Title: CXE18 (Probable carboxylesterase 18), Arabidopsis thaliana

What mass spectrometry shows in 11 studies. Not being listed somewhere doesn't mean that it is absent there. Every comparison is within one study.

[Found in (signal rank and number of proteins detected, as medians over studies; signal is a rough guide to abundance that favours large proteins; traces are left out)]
- root [#2500 of 7100 (4 studies, 1300 to 3600)]
- whole plant [#3700 of 10000 (1 study)]
- seedling [#3400 of 5400 (3 studies, 2500 to 3800)]
- seed [#4500 of 7800 (1 study)]

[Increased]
- imbibed (48 h) vs after-ripened seeds, monosomal fraction, in seeds of Arabidopsis thaliana accession Col-0: 6.4-fold (n=3)
- imbibed (48 h) vs freshly harvested seeds, polysomal fraction, in seeds of Arabidopsis thaliana accession Col-0: 3-fold (n=3)
- nitrogen starvation vs control with nitrogen, in Arabidopsis thaliana Col-0 plants: quantified only in nitrogen starvation (n=4)
- nitrogen starvation vs control with nitrogen, in atg5 knockout, in Arabidopsis thaliana plants: quantified only in atg5 N starvation (n=4)
- nitrogen starvation vs control with nitrogen, in atg8 nine-gene mutant, in Arabidopsis thaliana plants: quantified only in atg8 N starvation (n=4)

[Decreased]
- 10 mM KNO3 vs 1 mM KNO3, in Col-0 wild type, in roots of 11-day-old Arabidopsis thaliana seedlings: 1.6-fold (n=4)
- 10 mM KNO3 vs 1 mM KNO3, in anac mutant, in roots of 11-day-old Arabidopsis thaliana seedlings: 1.7-fold (n=3)
- Cvi-0 vs Col-0, imbibed seeds, monosomal fraction, in seeds of Arabidopsis thaliana accession Cvi-0 vs seeds of Arabidopsis thaliana accession Col-0: 3.5-fold (n=3)
- Cvi-0 vs Col-0, imbibed seeds, polysomal fraction, in seeds of Arabidopsis thaliana accession Cvi-0 vs seeds of Arabidopsis thaliana accession Col-0: 4.5-fold (n=3)

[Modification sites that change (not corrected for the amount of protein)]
- K219 ubiquitination (K-ε-GG) (Q9LT10): dexamethasone (10 µM, 6 h, VND7 induction) vs mock, in VND7-VP16-GR line, in 10-day-old Arabidopsis thaliana seedlings: 2.4-fold higher (n=4)